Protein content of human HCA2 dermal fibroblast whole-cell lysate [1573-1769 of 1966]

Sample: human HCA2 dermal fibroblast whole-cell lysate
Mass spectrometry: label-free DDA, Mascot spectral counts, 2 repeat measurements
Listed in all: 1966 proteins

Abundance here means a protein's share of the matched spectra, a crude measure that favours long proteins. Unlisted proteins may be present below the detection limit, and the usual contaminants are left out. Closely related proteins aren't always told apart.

| Symbol | Accession | Protein | Amount (ppm) | Found in |
| --- | --- | --- | --- | --- |
| NDUFB10 | O96000 | NADH dehydrogenase [ubiquinone] 1 beta subcomplex subunit 10 | 110 | 2/2 |
| PSMB8 | P28062 | Proteasome subunit beta type-8 | 110 | 2/2 |
| OXR1 | Q8N573 | Oxidation resistance protein 1 | 110 | 2/2 |
| MTA2 | O94776 | Metastasis-associated protein MTA2 | 110 | 2/2 |
| UBA3 | Q8TBC4 | NEDD8-activating enzyme E1 catalytic subunit | 110 | 2/2 |
| PDCD6 | O75340 | Programmed cell death protein 6 | 110 | 2/2 |
| NR3C1 | P04150 | Glucocorticoid receptor | 110 | 2/2 |
| SH2D4A | Q9H788 | SH2 domain-containing protein 4A | 110 | 2/2 |
| PPP1CC | P36873 | Serine/threonine-protein phosphatase PP1-gamma catalytic subunit | 110 | 2/2 |
| CPPED1 | Q9BRF8 | Serine/threonine-protein phosphatase CPPED1 | 110 | 2/2 |
| EIF2B3 | Q9NR50 | Translation initiation factor eIF2B subunit gamma | 110 | 2/2 |
| SKP1 | P63208 | S-phase kinase-associated protein 1 | 110 | 2/2 |
| RPL19 | P84098 | Large ribosomal subunit protein eL19 | 110 | 2/2 |
| STX4 | Q12846 | Syntaxin-4 | 110 | 2/2 |
| COPS7A | Q9UBW8 | COP9 signalosome complex subunit 7a | 110 | 2/2 |
| COPS6 | Q7L5N1 | COP9 signalosome complex subunit 6 | 110 | 2/2 |
| NFATC4 | Q14934 | Nuclear factor of activated T-cells, cytoplasmic 4 | 110 | 2/2 |
| VCPIP1 | Q96JH7 | Deubiquitinating protein VCPIP1 | 110 | 2/2 |
| PPM1F | P49593 | Protein phosphatase 1F | 110 | 2/2 |
| PRPF31 | Q8WWY3 | U4/U6 small nuclear ribonucleoprotein Prp31 | 110 | 2/2 |
| ANGPTL2 | Q9UKU9 | Angiopoietin-related protein 2 | 110 | 2/2 |
| CAMK2G | Q13555 | Calcium/calmodulin-dependent protein kinase type II subunit gamma | 110 | 2/2 |
| PKLR | P30613 | Pyruvate kinase PKLR | 110 | 2/2 |
| NAXE | Q8NCW5 | NAD(P)H-hydrate epimerase | 110 | 2/2 |
| RABGAP1 | Q9Y3P9 | Rab GTPase-activating protein 1 | 110 | 2/2 |
| FMR1/FXR2 | Q06787 | Fragile X messenger ribonucleoprotein 1 | 110 | 2/2 |
| HDGFL2 | Q7Z4V5 | Hepatoma-derived growth factor-related protein 2 | 110 | 2/2 |
| SRSF4 | Q08170 | Serine/arginine-rich splicing factor 4 | 110 | 2/2 |
| NDUFA10 | O95299 | NADH dehydrogenase [ubiquinone] 1 alpha subcomplex subunit 10, mitochondrial | 110 | 2/2 |
| MAGED2 | Q9UNF1 | Melanoma-associated antigen D2 | 110 | 2/2 |
| PABPN1 | Q86U42 | Polyadenylate-binding protein 2 | 110 | 2/2 |
| STX12 | Q86Y82 | Syntaxin-12 | 110 | 2/2 |
| RSL1D1 | O76021 | Ribosomal L1 domain-containing protein 1 | 110 | 2/2 |
| SLC39A14 | Q15043 | Metal cation symporter ZIP14 | 110 | 2/2 |
| MRPS27 | Q92552 | Small ribosomal subunit protein mS27 | 110 | 2/2 |
| RPS27 | P42677 | Small ribosomal subunit protein eS27 | 110 | 2/2 |
| ARL1 | P40616 | ADP-ribosylation factor-like protein 1 | 110 | 2/2 |
| ADPRS | Q9NX46 | ADP-ribosylhydrolase ARH3 | 110 | 2/2 |
| EIF4G3 | O43432 | Eukaryotic translation initiation factor 4 gamma 3 | 110 | 2/2 |
| DYNLT1 | P63172 | Dynein light chain Tctex-type 1 | 110 | 2/2 |
| EMD | P50402 | Emerin | 110 | 2/2 |
| FARSA | Q9Y285 | Phenylalanine--tRNA ligase alpha subunit | 110 | 2/2 |
| FDPS | P14324 | Farnesyl pyrophosphate synthase | 110 | 2/2 |
| ECE1 | P42892 | Endothelin-converting enzyme 1 | 110 | 2/2 |
| CYBRD1 | Q53TN4 | Plasma membrane ascorbate-dependent reductase CYBRD1 | 110 | 2/2 |
| CDH11 | P55287 | Cadherin-11 | 110 | 2/2 |
| DPP3 | Q9NY33 | Dipeptidyl peptidase 3 | 110 | 2/2 |
| ASS1 | P00966 | Argininosuccinate synthase | 110 | 2/2 |
| BZW1 | BZW1_HUMAN | Basic leucine zipper and W2 domain-containing protein 1 | 110 | 1/2 |
| TNPO3 | Q9Y5L0 | Transportin-3 | 110 | 1/2 |
| LSS | P48449 | Lanosterol synthase | 110 | 1/2 |
| RAB34 | Q9BZG1 | Ras-related protein Rab-34 | 110 | 1/2 |
| RHOG | P84095 | Rho-related GTP-binding protein RhoG | 110 | 1/2 |
| NOTCH2 | Q04721 | Neurogenic locus notch homolog protein 2 | 110 | 1/2 |
| SACM1L | Q9NTJ5 | Phosphatidylinositol-3-phosphatase SAC1 | 110 | 1/2 |
| IPO9 | Q96P70 | Importin-9 | 110 | 1/2 |
| WASHC5 | Q12768 | WASH complex subunit 5 | 110 | 1/2 |
| DEK | P35659 | Protein DEK | 110 | 1/2 |
| TFRC | P02786 | Transferrin receptor protein 1 | 110 | 1/2 |
| TOMM22 | Q9NS69 | Mitochondrial import receptor subunit TOM22 homolog | 110 | 1/2 |
| OGFR | Q9NZT2 | Opioid growth factor receptor | 110 | 1/2 |
| UQCRH | P07919 | Cytochrome b-c1 complex subunit 6, mitochondrial | 110 | 1/2 |
| RAC1/RAC2/RAC3 | P63000 | Ras-related C3 botulinum toxin substrate 1 | 110 | 1/2 |
| PLAA | Q9Y263 | Phospholipase A-2-activating protein | 110 | 1/2 |
| EIF3M | Q7L2H7 | Eukaryotic translation initiation factor 3 subunit M | 110 | 1/2 |
| EIF3L | Q9Y262 | Eukaryotic translation initiation factor 3 subunit L | 110 | 1/2 |
| KPNA6 | O60684 | Importin subunit alpha-7 | 110 | 1/2 |
| CTNNB1 | P35222 | Catenin beta-1 | 110 | 1/2 |
| SRSF5 | Q13243 | Serine/arginine-rich splicing factor 5 | 110 | 1/2 |
| TMX1 | Q9H3N1 | Thioredoxin-related transmembrane protein 1 | 110 | 1/2 |
| GNL3 | Q9BVP2 | Guanine nucleotide-binding protein-like 3 | 110 | 1/2 |
| RANBP3 | Q9H6Z4 | Ran-binding protein 3 | 110 | 1/2 |
| PPM1G | O15355 | Protein phosphatase 1G | 110 | 1/2 |
| MXRA7 | P84157 | Matrix-remodeling-associated protein 7 | 110 | 1/2 |
| RPLP1 | P05386 | Large ribosomal subunit protein P1 | 110 | 1/2 |
| NOP56 | O00567 | Nucleolar protein 56 | 110 | 1/2 |
| LAMTOR1 | Q6IAA8 | Ragulator complex protein LAMTOR1 | 110 | 1/2 |
| SURF4 | O15260 | Surfeit locus protein 4 | 110 | 1/2 |
| PLCB1 | Q9NQ66 | 1-phosphatidylinositol 4,5-bisphosphate phosphodiesterase beta-1 | 110 | 1/2 |
| AP1G1 | O43747 | AP-1 complex subunit gamma-1 | 110 | 1/2 |
| PREP | P48147 | Prolyl endopeptidase | 110 | 1/2 |
| SRRT | Q9BXP5 | Serrate RNA effector molecule homolog | 110 | 1/2 |
| FERMT2 | Q96AC1 | Fermitin family homolog 2 | 110 | 1/2 |
| CD9 | P21926 | CD9 antigen | 110 | 1/2 |
| PITRM1 | Q5JRX3 | Presequence protease, mitochondrial | 110 | 1/2 |
| COX4I1 | P13073 | Cytochrome c oxidase subunit 4 isoform 1, mitochondrial | 110 | 1/2 |
| MAPK3 | P27361 | Mitogen-activated protein kinase 3 | 110 | 1/2 |
| PRKACA | P17612 | cAMP-dependent protein kinase catalytic subunit alpha | 110 | 1/2 |
| RAB23 | Q9ULC3 | Ras-related protein Rab-23 | 110 | 1/2 |
| MOGS | Q13724 | Mannosyl-oligosaccharide glucosidase | 110 | 1/2 |
| TIMM9 | Q9Y5J7 | Mitochondrial import inner membrane translocase subunit Tim9 | 93 | 1/2 |
| UFD1 | Q92890 | Ubiquitin recognition factor in ER-associated degradation protein 1 | 93 | 1/2 |
| BICD2 | Q8TD16 | Protein bicaudal D homolog 2 | 93 | 1/2 |
| BAG1 | Q99933 | BAG family molecular chaperone regulator 1 | 93 | 1/2 |
| ACOT13 | Q9NPJ3 | Acyl-coenzyme A thioesterase 13 | 93 | 1/2 |
| FSTL1 | Q12841 | Follistatin-related protein 1 | 93 | 1/2 |
| MNAT1 | P51948 | CDK-activating kinase assembly factor MAT1 | 93 | 1/2 |
| SNAP29 | O95721 | Synaptosomal-associated protein 29 | 93 | 1/2 |
| ITSN1 | Q15811 | Intersectin-1 | 93 | 1/2 |
| QKI | Q96PU8 | KH domain-containing RNA-binding protein QKI | 93 | 1/2 |
| WBP2 | Q969T9 | WW domain-binding protein 2 | 93 | 1/2 |
| PQBP1 | O60828 | Polyglutamine-binding protein 1 | 93 | 1/2 |
| NDE1 | Q9NXR1 | Nuclear distribution protein nudE homolog 1 | 93 | 1/2 |
| RPL31 | P62899 | Large ribosomal subunit protein eL31 | 93 | 1/2 |
| H1-10 | Q92522 | Histone H1.10 | 93 | 1/2 |
| PYCR1 | P32322 | Pyrroline-5-carboxylate reductase 1, mitochondrial | 93 | 1/2 |
| IRF2BP2 | Q7Z5L9 | Interferon regulatory factor 2-binding protein 2 | 93 | 1/2 |
| NTPCR | Q9BSD7 | Cancer-related nucleoside-triphosphatase | 93 | 1/2 |
| CDKN1B | P46527 | Cyclin-dependent kinase inhibitor 1B | 93 | 1/2 |
| BLOC1S2 | Q6QNY1 | Biogenesis of lysosome-related organelles complex 1 subunit 2 | 93 | 1/2 |
| C11orf54 | Q9H0W9 | Ester hydrolase C11orf54 | 92 | 2/2 |
| URM1 | Q9BTM9 | Ubiquitin-related modifier 1 | 92 | 2/2 |
| SMNDC1 | O75940 | Survival of motor neuron-related-splicing factor 30 | 92 | 2/2 |
| GOPC | Q9HD26 | Golgi-associated PDZ and coiled-coil motif-containing protein | 92 | 2/2 |
| MRRF | Q96E11 | Ribosome-recycling factor, mitochondrial | 92 | 2/2 |
| DPY30 | Q9C005 | Protein dpy-30 homolog | 92 | 2/2 |
| AGFG2 | O95081 | Arf-GAP domain and FG repeat-containing protein 2 | 92 | 2/2 |
| COPS8 | Q99627 | COP9 signalosome complex subunit 8 | 92 | 2/2 |
| CDC42EP3 | Q9UKI2 | Cdc42 effector protein 3 | 92 | 2/2 |
| IGF2BP3 | O00425 | Insulin-like growth factor 2 mRNA-binding protein 3 | 92 | 2/2 |
| SNRPB2 | P08579 | U2 small nuclear ribonucleoprotein B'' | 92 | 2/2 |
| ISCU | Q9H1K1 | Iron-sulfur cluster assembly enzyme ISCU | 92 | 2/2 |
| ITGA1 | P56199 | Integrin alpha-1 | 92 | 2/2 |
| LMCD1 | Q9NZU5 | LIM and cysteine-rich domains protein 1 | 92 | 2/2 |
| LSM7 | Q9UK45 | U6 snRNA-associated Sm-like protein LSm7 | 92 | 2/2 |
| RABEP2 | Q9H5N1 | Rab GTPase-binding effector protein 2 | 92 | 2/2 |
| CDKN2B | P42772 | Cyclin-dependent kinase 4 inhibitor B | 92 | 2/2 |
| SEC16A | O15027 | Protein transport protein Sec16A | 92 | 2/2 |
| MESD | Q14696 | LRP chaperone MESD | 92 | 2/2 |
| SH3PXD2B | A1X283 | SH3 and PX domain-containing protein 2B | 92 | 2/2 |
| MSI2 | Q96DH6 | RNA-binding protein Musashi homolog 2 | 92 | 2/2 |
| PTPN23 | Q9H3S7 | Tyrosine-protein phosphatase non-receptor type 23 | 92 | 2/2 |
| PAFAH1B3 | Q15102 | Platelet-activating factor acetylhydrolase IB subunit alpha1 | 92 | 2/2 |
| TXN2 | Q99757 | Thioredoxin, mitochondrial | 92 | 2/2 |
| GGCT | O75223 | Gamma-glutamylcyclotransferase | 92 | 2/2 |
| FABP5 | Q01469 | Fatty acid-binding protein 5 | 92 | 2/2 |
| ATP6V1G1 | O75348 | V-type proton ATPase subunit G 1 | 92 | 2/2 |
| MAFF | Q9ULX9 | Transcription factor MafF | 92 | 2/2 |
| RPL14 | P50914 | Large ribosomal subunit protein eL14 | 92 | 2/2 |
| POFUT1 | Q9H488 | GDP-fucose protein O-fucosyltransferase 1 | 92 | 2/2 |
| NDUFA7 | O95182 | NADH dehydrogenase [ubiquinone] 1 alpha subcomplex subunit 7 | 92 | 2/2 |
| LAMB3 | Q13751 | Laminin subunit beta-3 | 92 | 2/2 |
| POLDIP3 | Q9BY77 | Polymerase delta-interacting protein 3 | 92 | 2/2 |
| LIMD1 | Q9UGP4 | LIM domain-containing protein 1 | 92 | 2/2 |
| TACO1 | Q9BSH4 | Translational activator of cytochrome c oxidase 1 | 91 | 2/2 |
| MOB1A/MOB1B | Q9H8S9 | MOB kinase activator 1A | 91 | 2/2 |
| IMPA1 | P29218 | Inositol monophosphatase 1 | 91 | 2/2 |
| SRR | Q9GZT4 | Serine racemase | 91 | 2/2 |
| HSP90AB4P | Q58FF6 | Putative heat shock protein HSP 90-beta 4 | 91 | 2/2 |
| CREB1 | P16220 | Cyclic AMP-responsive element-binding protein 1 | 91 | 2/2 |
| AMDHD2 | Q9Y303 | N-acetylglucosamine-6-phosphate deacetylase | 91 | 2/2 |
| DDX39A | O00148 | ATP-dependent RNA helicase DDX39A | 91 | 2/2 |
| GPSM2 | P81274 | G-protein-signaling modulator 2 | 91 | 2/2 |
| GPKOW | Q92917 | G-patch domain and KOW motifs-containing protein | 91 | 2/2 |
| NMI | Q13287 | N-myc-interactor | 91 | 2/2 |
| BRK1 | Q8WUW1 | Protein BRICK1 | 91 | 2/2 |
| CMBL | Q96DG6 | Carboxymethylenebutenolidase homolog | 91 | 2/2 |
| RAD50 | Q92878 | DNA repair protein RAD50 | 91 | 2/2 |
| CEP41 | Q9BYV8 | Centrosomal protein of 41 kDa | 91 | 2/2 |
| ACADSB | P45954 | Short/branched chain specific acyl-CoA dehydrogenase, mitochondrial | 91 | 2/2 |
| ABHD10 | Q9NUJ1 | Palmitoyl-protein thioesterase ABHD10, mitochondrial | 91 | 2/2 |
| UBE2D2/UBE2D3 | P62837 | Ubiquitin-conjugating enzyme E2 D2 | 90 | 2/2 |
| GMPR2 | Q9P2T1 | GMP reductase 2 | 90 | 2/2 |
| TOR1AIP2 | Q8NFQ8 | Torsin-1A-interacting protein 2 | 90 | 2/2 |
| PRCP | P42785 | Lysosomal Pro-X carboxypeptidase | 90 | 2/2 |
| RBM15 | Q96T37 | RNA-binding protein 15 | 90 | 2/2 |
| PCYT1A/PCYT1B | P49585 | Choline-phosphate cytidylyltransferase A | 90 | 2/2 |
| PHLDB2 | Q86SQ0 | Pleckstrin homology-like domain family B member 2 | 90 | 2/2 |
| SEH1L | Q96EE3 | Nucleoporin SEH1 | 90 | 2/2 |
| ACOT1/ACOT2 | Q86TX2 | Acyl-coenzyme A thioesterase 1 | 90 | 2/2 |
| COMMD3 | Q9UBI1 | COMM domain-containing protein 3 | 90 | 2/2 |
| MSRA | Q9UJ68 | Mitochondrial peptide methionine sulfoxide reductase | 90 | 2/2 |
| CHMP2B | Q9UQN3 | Charged multivesicular body protein 2b | 90 | 2/2 |
| VAT1L | Q9HCJ6 | Synaptic vesicle membrane protein VAT-1 homolog-like | 90 | 2/2 |
| SMS | P52788 | Spermine synthase | 90 | 2/2 |
| NEK9 | Q8TD19 | Serine/threonine-protein kinase Nek9 | 90 | 2/2 |
| TUBB2A/TUBB2B | Q13885 | Tubulin beta-2A chain | 90 | 2/2 |
| U2AF1 | Q01081 | Splicing factor U2AF 35 kDa subunit | 90 | 2/2 |
| ASMTL | O95671 | Probable bifunctional dTTP/UTP pyrophosphatase/methyltransferase protein | 90 | 2/2 |
| DAG1 | Q14118 | Dystroglycan 1 | 90 | 2/2 |
| PSMG3 | Q9BT73 | Proteasome assembly chaperone 3 | 90 | 2/2 |
| ATXN10 | Q9UBB4 | Ataxin-10 | 89 | 1/2 |
| CCDC47 | Q96A33 | PAT complex subunit CCDC47 | 89 | 1/2 |
| TCIRG1 | Q13488 | V-type proton ATPase 116 kDa subunit a 3 | 89 | 1/2 |
| PDGFRA | P16234 | Platelet-derived growth factor receptor alpha | 89 | 1/2 |
| VPS33A | Q96AX1 | Vacuolar protein sorting-associated protein 33A | 89 | 1/2 |
| MBOAT7 | Q96N66 | Membrane-bound acylglycerophosphatidylinositol O-acyltransferase MBOAT7 | 89 | 1/2 |
| VPS16 | Q9H269 | Vacuolar protein sorting-associated protein 16 homolog | 89 | 1/2 |
| PRKCA/PRKCG | P17252 | Protein kinase C alpha type | 89 | 1/2 |
| HERC4 | Q5GLZ8 | Probable E3 ubiquitin-protein ligase HERC4 | 89 | 1/2 |
| RPS6KA3 | P51812 | Ribosomal protein S6 kinase alpha-3 | 89 | 1/2 |
| ATP2C1 | P98194 | Calcium-transporting ATPase type 2C member 1 | 89 | 1/2 |
| ARMC9 | Q7Z3E5 | LisH domain-containing protein ARMC9 | 89 | 1/2 |
| SRSF2 | Q01130 | Serine/arginine-rich splicing factor 2 | 89 | 1/2 |
| MTCH2 | Q9Y6C9 | Mitochondrial carrier homolog 2 | 89 | 1/2 |
| TTYH3 | Q9C0H2 | Protein tweety homolog 3 | 89 | 1/2 |
| FECH | P22830 | Ferrochelatase, mitochondrial | 89 | 1/2 |